## Fer1l4 Fer-1-like protein 4, Mus musculus

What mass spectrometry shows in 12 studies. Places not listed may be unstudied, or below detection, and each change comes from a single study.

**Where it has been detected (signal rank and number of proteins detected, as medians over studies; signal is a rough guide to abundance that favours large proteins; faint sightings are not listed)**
  gastric epithelial cells — no. 1000 of 4400 (1 study)
  cortical GFP-negative cells — no. 1300 of 4700 (1 study)
  kidney glomerulus — no. 2400 of 8800 (1 study)
  heart — no. 2900 of 6000 (2 studies, 2500 to 3300)
  lung — no. 3500 of 6000 (2 studies, 2800 to 4100)
  stomach — no. 4100 of 7400 (2 studies, 3800 to 4500)
  IMG microglial cells — no. 5600 of 8300 (1 study)

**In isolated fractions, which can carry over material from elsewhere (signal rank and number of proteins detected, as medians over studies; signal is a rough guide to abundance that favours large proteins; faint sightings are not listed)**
  urinary bladder, integral membranes — no. 170 of 1800 (1 study)

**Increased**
  wild-type C. rodentium-attached cells (6 dpi) vs uninfected — EpCAM+ colonic epithelial cells sorted from distal colon of C57BL/6 mice — 3.6× (n=3)
  CRM12 C. rodentium-attached cells (6 dpi) vs uninfected — EpCAM+ colonic epithelial cells sorted from distal colon of C57BL/6 mice — 3.5× (n=3)
  C. rodentium-attached vs non-attached cells, wild-type infection at 6 dpi — EpCAM+ colonic epithelial cells sorted from distal colon of C57BL/6 mice — 1.3× (n=3)
  C. rodentium-attached vs non-attached cells, CRM12 infection at 6 dpi — EpCAM+ colonic epithelial cells sorted from distal colon of C57BL/6 mice — 1.4× (n=3)